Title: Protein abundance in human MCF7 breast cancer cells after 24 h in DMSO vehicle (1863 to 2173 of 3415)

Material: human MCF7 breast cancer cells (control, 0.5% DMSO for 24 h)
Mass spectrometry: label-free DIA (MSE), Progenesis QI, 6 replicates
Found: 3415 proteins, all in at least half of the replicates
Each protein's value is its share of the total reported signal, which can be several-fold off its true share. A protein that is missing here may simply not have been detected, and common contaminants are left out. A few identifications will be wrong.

Gene name,Protein,Abundance (ppm),Seen in
TNS1,Tensin-1,53,6/6
ANKRD30B,Ankyrin repeat domain-containing protein 30B,53,6/6
KIAA1217,Sickle tail protein homolog,53,6/6
SEPTIN1,Septin-1,53,6/6
MRC1,Macrophage mannose receptor 1,53,6/6
CDC5L,Cell division cycle 5-like protein,53,6/6
SDHB,"Succinate dehydrogenase [ubiquinone] iron-sulfur subunit, mitochondrial",53,6/6
TBCE,Tubulin-specific chaperone E,53,6/6
MAP3K3,Mitogen-activated protein kinase kinase kinase 3,53,6/6
LUC7L3,Luc7-like protein 3,53,6/6
BCCIP,BRCA2 and CDKN1A-interacting protein,53,6/6
SNRPA,U1 small nuclear ribonucleoprotein A,53,6/6
PGP,Glycerol-3-phosphate phosphatase,53,6/6
PARD3,Partitioning defective 3 homolog,52,6/6
PPFIA2,Liprin-alpha-2,52,6/6
SLC27A3,Long-chain fatty acid transport protein 3,52,6/6
WDR3,WD repeat-containing protein 3,52,6/6
SPAG16,Sperm-associated antigen 16 protein,52,6/6
PRKCD,Protein kinase C delta type,52,6/6
CKMT2,"Creatine kinase S-type, mitochondrial",52,6/6
TUBB4B,Tubulin beta-4B chain,52,6/6
HSPBP1,Hsp70-binding protein 1,52,6/6
TMEM185A,Transmembrane protein 185A,52,6/6
DHX30,ATP-dependent RNA helicase DHX30,52,6/6
DYNC1LI2,Cytoplasmic dynein 1 light intermediate chain 2,52,6/6
DDX27,Probable ATP-dependent RNA helicase DDX27,51,6/6
EXOSC2,Exosome complex component RRP4,51,6/6
ABCB5,ATP-binding cassette sub-family B member 5,51,6/6
DERL3,Derlin-3,51,6/6
AP3M1,AP-3 complex subunit mu-1,51,6/6
TELO2,Telomere length regulation protein TEL2 homolog,51,6/6
TRIM7,E3 ubiquitin-protein ligase TRIM7,51,6/6
UAP1,UDP-N-acetylhexosamine pyrophosphorylase,51,6/6
HCCS,Holocytochrome c-type synthase,51,6/6
PTPRM,Receptor-type tyrosine-protein phosphatase mu,51,6/6
PPFIBP2,Liprin-beta-2,51,6/6
GNA13,Guanine nucleotide-binding protein subunit alpha-13,51,6/6
CEP170/CEP170P1,Centrosomal protein of 170 kDa,51,6/6
DHX57,Putative ATP-dependent RNA helicase DHX57,51,6/6
MOB1B/MOB1A,MOB kinase activator 1B,51,6/6
ALPK2,Alpha-protein kinase 2,50,6/6
IAH1,Isoamyl acetate-hydrolyzing esterase 1 homolog,50,6/6
RAD54L,DNA repair and recombination protein RAD54-like,50,6/6
USP8,Ubiquitin carboxyl-terminal hydrolase 8,50,6/6
DDX60L,Probable ATP-dependent RNA helicase DDX60-like,50,6/6
KANK1,KN motif and ankyrin repeat domain-containing protein 1,50,6/6
NOP2,28S rRNA (cytosine(4447)-C(5))-methyltransferase,50,6/6
PDS5A,Sister chromatid cohesion protein PDS5 homolog A,50,6/6
PRR14,Proline-rich protein 14,50,6/6
RAP2C/RAP2A,Ras-related protein Rap-2c,50,6/6
PAK4,Serine/threonine-protein kinase PAK 4,50,6/6
NOL11,Nucleolar protein 11,50,6/6
CLIP2,CAP-Gly domain-containing linker protein 2,50,6/6
ADH5,Alcohol dehydrogenase class-3,49,6/6
COIL,Coilin,49,6/6
AGL,Glycogen debranching enzyme,49,6/6
HOXA9,Homeobox protein Hox-A9,49,6/6
NFASC,Neurofascin,49,6/6
ATAD2B,ATPase family AAA domain-containing protein 2B,49,6/6
RHOG,Rho-related GTP-binding protein RhoG,49,6/6
PXDNL,Probable oxidoreductase PXDNL,49,6/6
BLM,RecQ-like DNA helicase BLM,49,6/6
MRPS27,Small ribosomal subunit protein mS27,49,6/6
VAMP8,Vesicle-associated membrane protein 8,48,6/6
PRPF40B,Pre-mRNA-processing factor 40 homolog B,48,6/6
FAM193A,Protein FAM193A,48,6/6
OXSR1,Serine/threonine-protein kinase OSR1,48,6/6
NXF1,Nuclear RNA export factor 1,48,6/6
RDH11,Retinol dehydrogenase 11,48,6/6
AACS,Acetoacetyl-CoA synthetase,48,6/6
LAMTOR1,Ragulator complex protein LAMTOR1,48,6/6
SPPL2A,Signal peptide peptidase-like 2A,48,6/6
PLRG1,Pleiotropic regulator 1,48,6/6
EIF2AK4,eIF-2-alpha kinase GCN2,48,6/6
SORD,Sorbitol dehydrogenase,48,6/6
NDUFB8,"NADH dehydrogenase [ubiquinone] 1 beta subcomplex subunit 8, mitochondrial",48,6/6
POTEI,POTE ankyrin domain family member I,48,6/6
MAN2A1,Alpha-mannosidase 2,48,6/6
LPP,Lipoma-preferred partner,48,6/6
NDST3,Bifunctional heparan sulfate N-deacetylase/N-sulfotransferase 3,47,6/6
PUS7L,Pseudouridylate synthase PUS7L,47,6/6
MAP3K15,Mitogen-activated protein kinase kinase kinase 15,47,6/6
BEND3,BEN domain-containing protein 3,47,6/6
CCDC171,Coiled-coil domain-containing protein 171,47,6/6
ABI1,Abl interactor 1,47,6/6
SPG7,Mitochondrial inner membrane m-AAA protease component paraplegin,47,6/6
PDHB,"Pyruvate dehydrogenase E1 component subunit beta, mitochondrial",47,6/6
FMO1,Flavin-containing monooxygenase 1,47,6/6
RHOT1,Mitochondrial Rho GTPase 1,47,6/6
FAM184A,Protein FAM184A,47,6/6
MST1L,Putative macrophage stimulating 1-like protein,47,6/6
TXLNA,Alpha-taxilin,47,6/6
SAFB,Scaffold attachment factor B1,47,6/6
ERCC2,General transcription and DNA repair factor IIH helicase subunit XPD,47,6/6
TESMIN,Tesmin,47,6/6
PDS5B,Sister chromatid cohesion protein PDS5 homolog B,47,6/6
PPIC,Peptidyl-prolyl cis-trans isomerase C,47,6/6
LOXHD1,Lipoxygenase homology domain-containing protein 1,47,6/6
KIF1A,Kinesin-like protein KIF1A,47,6/6
CYB5B,Cytochrome b5 type B,46,6/6
GSK3B,Glycogen synthase kinase-3 beta,46,6/6
TG,Thyroglobulin,46,6/6
UBXN1,UBX domain-containing protein 1,46,6/6
ARFGAP1,ADP-ribosylation factor GTPase-activating protein 1,46,6/6
NLRC5,Protein NLRC5,46,6/6
INPP5F,Phosphatidylinositide phosphatase SAC2,46,6/6
VPS33B,Vacuolar protein sorting-associated protein 33B,46,6/6
CCDC124,Coiled-coil domain-containing protein 124,46,6/6
PLD1,Phospholipase D1,46,6/6
ABCF2,ATP-binding cassette sub-family F member 2,46,6/6
XRN2,5'-3' exoribonuclease 2,46,6/6
RAD51D,DNA repair protein RAD51 homolog 4,46,6/6
LAMA4,Laminin subunit alpha-4,46,6/6
ARHGAP21,Rho GTPase-activating protein 21,46,6/6
RPP40,Ribonuclease P protein subunit p40,46,6/6
PRPSAP2,Phosphoribosyl pyrophosphate synthase-associated protein 2,46,6/6
NUCB1,Nucleobindin-1,46,6/6
MAGIX,PDZ domain-containing protein MAGIX,46,6/6
PAQR6,Membrane progestin receptor delta,46,6/6
PMPCB,Mitochondrial-processing peptidase subunit beta,46,6/6
ADGRB3,Adhesion G protein-coupled receptor B3,46,6/6
SBF2,Myotubularin-related protein 13,46,6/6
WDR43,WD repeat-containing protein 43,46,6/6
ATP1A3,Sodium/potassium-transporting ATPase subunit alpha-3,46,6/6
MORC2,ATPase MORC2,45,6/6
CSTF2,Cleavage stimulation factor subunit 2,45,6/6
STK26,Serine/threonine-protein kinase 26,45,6/6
ITGAV,Integrin alpha-V,45,6/6
PSMB7,Proteasome subunit beta type-7,45,6/6
ATP2B1,Plasma membrane calcium-transporting ATPase 1,45,6/6
RAE1,mRNA export factor RAE1,45,6/6
BIRC2,Baculoviral IAP repeat-containing protein 2,45,6/6
GAL3ST1,Galactosylceramide sulfotransferase,45,6/6
SYMPK,Symplekin,45,6/6
ARHGAP5,Rho GTPase-activating protein 5,45,6/6
SEPTIN9,Septin-9,45,6/6
CDK2,Cyclin-dependent kinase 2,44,6/6
PIKFYVE,1-phosphatidylinositol 3-phosphate 5-kinase,44,6/6
SHANK3,SH3 and multiple ankyrin repeat domains protein 3,44,6/6
MARF1,Meiosis regulator and mRNA stability factor 1,44,6/6
USP25,Ubiquitin carboxyl-terminal hydrolase 25,44,6/6
RBBP8,DNA endonuclease RBBP8,44,6/6
PTK2,Focal adhesion kinase 1,44,6/6
DYSF,Dysferlin,44,6/6
PABPC1L2A,Polyadenylate-binding protein 1-like 2,44,6/6
EPB41L2,Band 4.1-like protein 2,44,6/6
EZH2,Histone-lysine N-methyltransferase EZH2,44,6/6
RRP1,Ribosomal RNA processing protein 1 homolog A,44,6/6
EXOC2,Exocyst complex component 2,44,6/6
NACA/NACA4P,"Nascent polypeptide-associated complex subunit alpha, muscle-specific form",44,6/6
ZBTB40,Zinc finger and BTB domain-containing protein 40,44,6/6
GLOD4,Glyoxalase domain-containing protein 4,44,6/6
ZNF616,Zinc finger protein 616,43,6/6
CCDC66,Coiled-coil domain-containing protein 66,43,6/6
KLHL40,Kelch-like protein 40,43,6/6
ARNT2,Aryl hydrocarbon receptor nuclear translocator 2,43,6/6
ENO3,Beta-enolase,43,6/6
SETDB1,Histone-lysine N-methyltransferase SETDB1,43,6/6
GPR142,Probable G-protein coupled receptor 142,43,6/6
DHTKD1,2-oxoadipate dehydrogenase complex component E1,43,6/6
COPS4,COP9 signalosome complex subunit 4,43,6/6
PNPLA7,Patatin-like phospholipase domain-containing protein 7,43,6/6
ZMYM2,Zinc finger MYM-type protein 2,43,6/6
DOCK5,Dedicator of cytokinesis protein 5,43,6/6
LAD1,Ladinin-1,43,6/6
ALDH4A1,"Delta-1-pyrroline-5-carboxylate dehydrogenase, mitochondrial",43,6/6
WDR6,tRNA (34-2'-O)-methyltransferase regulator WDR6,43,6/6
KIF5A,Kinesin heavy chain isoform 5A,43,6/6
BCAR1,Breast cancer anti-estrogen resistance protein 1,43,6/6
HYPK,Huntingtin-interacting protein K,43,6/6
ZCCHC2,Zinc finger CCHC domain-containing protein 2,43,6/6
WDR35,WD repeat-containing protein 35,43,6/6
PCDHGA3,Protocadherin gamma-A3,43,6/6
PIK3CB,"Phosphatidylinositol 4,5-bisphosphate 3-kinase catalytic subunit beta isoform",43,6/6
ZNF814,Zinc finger protein 814,42,6/6
PRR14L,Protein PRR14L,42,6/6
PKP3,Plakophilin-3,42,6/6
PHF8,Histone lysine demethylase PHF8,42,6/6
PPM1G,Protein phosphatase 1G,42,5/6
PRPF4,U4/U6 small nuclear ribonucleoprotein Prp4,42,6/6
BAG5,BAG family molecular chaperone regulator 5,42,6/6
EVL,Ena/VASP-like protein,42,6/6
IMMT,MICOS complex subunit MIC60,42,6/6
GOLGA6L2,Golgin subfamily A member 6-like protein 2,42,6/6
CYP2C8,Cytochrome P450 2C8,42,6/6
UBXN4,UBX domain-containing protein 4,42,6/6
KLHL36,Kelch-like protein 36,42,6/6
DDX54,ATP-dependent RNA helicase DDX54,42,6/6
RRP1B,Ribosomal RNA processing protein 1 homolog B,42,6/6
DIABLO,Diablo IAP-binding mitochondrial protein,42,6/6
ATG4B,Cysteine protease ATG4B,42,6/6
TAOK1,Serine/threonine-protein kinase TAO1,41,6/6
DNMT1,DNA (cytosine-5)-methyltransferase 1,41,6/6
EFCAB13,EF-hand calcium-binding domain-containing protein 13,41,6/6
GET3,ATPase GET3,41,6/6
LAMC3,Laminin subunit gamma-3,41,6/6
PRPF3,U4/U6 small nuclear ribonucleoprotein Prp3,41,6/6
RAPGEF3,Rap guanine nucleotide exchange factor 3,41,6/6
TBC1D9B,TBC1 domain family member 9B,41,6/6
MGLL,Monoglyceride lipase,41,6/6
DST,Dystonin,41,6/6
EHD2,EH domain-containing protein 2,41,6/6
MYL6,Myosin light polypeptide 6,41,6/6
IARS2,"Isoleucine--tRNA ligase, mitochondrial",41,6/6
NEDD4,E3 ubiquitin-protein ligase NEDD4,41,6/6
CASP8AP2,CASP8-associated protein 2,41,6/6
SLC27A4,Long-chain fatty acid transport protein 4,41,6/6
TNKS,Poly [ADP-ribose] polymerase tankyrase-1,41,6/6
RAD23A,UV excision repair protein RAD23 homolog A,41,6/6
EML2,Echinoderm microtubule-associated protein-like 2,40,6/6
MAVS,Mitochondrial antiviral-signaling protein,40,6/6
ZNF529,Zinc finger protein 529,40,6/6
TBCD,Tubulin-specific chaperone D,40,6/6
SNTB1,Beta-1-syntrophin,40,6/6
ARHGAP42,Rho GTPase-activating protein 42,40,6/6
CREBBP,Histone acetyltransferase,40,6/6
DNAJB5,DnaJ homolog subfamily B member 5,40,6/6
MAPK14,Mitogen-activated protein kinase 14,40,6/6
CYP2J2,Cytochrome P450 2J2,40,6/6
DHCR24,Delta(24)-sterol reductase,40,6/6
NUP107,Nuclear pore complex protein Nup107,40,6/6
VIM,Vimentin,40,6/6
RBM17,Splicing factor 45,40,6/6
NCAPD3,Condensin-2 complex subunit D3,40,6/6
SFXN3,Sideroflexin-3,40,6/6
AK5,Adenylate kinase isoenzyme 5,40,6/6
ACACB,Acetyl-CoA carboxylase 2,40,6/6
TRPM1,Transient receptor potential cation channel subfamily M member 1,39,6/6
WNK2,Serine/threonine-protein kinase WNK2,39,6/6
CLTCL1,Clathrin heavy chain 2,39,6/6
CUL1,Cullin-1,39,6/6
DARS2,"Aspartate--tRNA ligase, mitochondrial",39,6/6
UBE3B,Ubiquitin-protein ligase E3B,39,6/6
AFG3L2,Mitochondrial inner membrane m-AAA protease component AFG3L2,39,6/6
SPG11,Spatacsin,39,6/6
TOR1A,Torsin-1A,39,6/6
TICAM2,TIR domain-containing adapter molecule 2,39,6/6
RECQL,ATP-dependent DNA helicase Q1,39,6/6
ANP32E,Acidic leucine-rich nuclear phosphoprotein 32 family member E,39,6/6
ANKFY1,Rabankyrin-5,39,6/6
ADD3,Gamma-adducin,39,6/6
POLR2B,DNA-directed RNA polymerase II subunit RPB2,39,6/6
FMR1,Fragile X messenger ribonucleoprotein 1,39,6/6
RASAL2,Ras GTPase-activating protein nGAP,39,6/6
YBX3,Y-box-binding protein 3,39,6/6
MTOR,Non-specific serine/threonine protein kinase,39,6/6
MIS18BP1,Mis18-binding protein 1,38,6/6
ANAPC7,Anaphase-promoting complex subunit 7,38,6/6
DBT,"Lipoamide acyltransferase component of branched-chain alpha-keto acid dehydrogenase complex, mitochondrial",38,6/6
NELFB,Negative elongation factor B,38,6/6
INTS13,Integrator complex subunit 13,38,6/6
PTGR2,Prostaglandin reductase 2,38,6/6
ROCK2,Rho-associated protein kinase 2,38,6/6
SEL1L,Protein sel-1 homolog 1,38,6/6
PPFIA1,Liprin-alpha-1,38,6/6
ALOX5,Polyunsaturated fatty acid 5-lipoxygenase,38,6/6
MISP,Mitotic interactor and substrate of PLK1,38,6/6
NAA15,"N-alpha-acetyltransferase 15, NatA auxiliary subunit",38,6/6
PSPC1,Paraspeckle component 1,38,6/6
HELZ,Probable helicase with zinc finger domain,38,6/6
COPS6,COP9 signalosome complex subunit 6,38,6/6
GTF3C4,General transcription factor 3C polypeptide 4,38,6/6
SRSF11,Serine/arginine-rich splicing factor 11,38,6/6
RAB25,Ras-related protein Rab-25,38,6/6
TOP1MT,"DNA topoisomerase I, mitochondrial",38,6/6
PLXND1,Plexin-D1,37,6/6
TEX10,Testis-expressed protein 10,37,6/6
RBBP6,E3 ubiquitin-protein ligase RBBP6,37,6/6
FAHD1,"Oxaloacetate tautomerase FAHD1, mitochondrial",37,6/6
ABO,Histo-blood group ABO system transferase,37,6/6
DHX36,ATP-dependent DNA/RNA helicase DHX36,37,6/6
DNM3,Dynamin-3,37,6/6
NUP54,Nucleoporin p54,37,6/6
HGS,Hepatocyte growth factor-regulated tyrosine kinase substrate,37,6/6
MAP3K5,Mitogen-activated protein kinase kinase kinase 5,37,6/6
NOL8,Nucleolar protein 8,37,6/6
CPT1B,"Carnitine O-palmitoyltransferase 1, muscle isoform",37,6/6
ROCK1,Rho-associated protein kinase 1,37,6/6
UNC5C,Netrin receptor UNC5C,37,6/6
DDX59,Probable ATP-dependent RNA helicase DDX59,37,6/6
MYL6B,Myosin light chain 6B,37,6/6
GOLGA2,Golgin subfamily A member 2,37,6/6
TNS3,Tensin-3,37,6/6
NPLOC4,Nuclear protein localization protein 4 homolog,37,6/6
ZNF248,Zinc finger protein 248,37,6/6
KCNQ5,Potassium voltage-gated channel subfamily KQT member 5,37,6/6
PTPN23,Tyrosine-protein phosphatase non-receptor type 23,36,6/6
NT5DC2,5'-nucleotidase domain-containing protein 2,36,6/6
PIK3C2B,Phosphatidylinositol 4-phosphate 3-kinase C2 domain-containing subunit beta,36,6/6
C11orf54,Ester hydrolase C11orf54,36,6/6
TATDN1,Deoxyribonuclease TATDN1,36,6/6
MST1R,Macrophage-stimulating protein receptor,36,6/6
SEMA3F,Semaphorin-3F,36,6/6
TGFBR1,TGF-beta receptor type-1,36,6/6
USP13,Ubiquitin carboxyl-terminal hydrolase 13,36,6/6
EPHA10,Ephrin type-A receptor 10,36,6/6
MYH3,Myosin-3,36,6/6
ARHGEF38,Rho guanine nucleotide exchange factor 38,36,6/6
FBXO8,F-box only protein 8,36,6/6
ZNF541,Zinc finger protein 541,36,6/6
ACIN1,Apoptotic chromatin condensation inducer in the nucleus,36,6/6
ADSS1,Adenylosuccinate synthetase isozyme 1,36,6/6
CARD11,Caspase recruitment domain-containing protein 11,36,6/6
ITCH,E3 ubiquitin-protein ligase Itchy homolog,35,6/6
GOLPH3,Golgi phosphoprotein 3,35,6/6
ZCCHC8,Zinc finger CCHC domain-containing protein 8,35,6/6
PTGR1,Prostaglandin reductase 1,35,6/6
RPS6KA4,Ribosomal protein S6 kinase alpha-4,35,6/6
RAB13/PRR25,Ras-related protein Rab-13,35,6/6
FAM171A1,Protein FAM171A1,35,6/6
SYBU,Syntabulin,35,6/6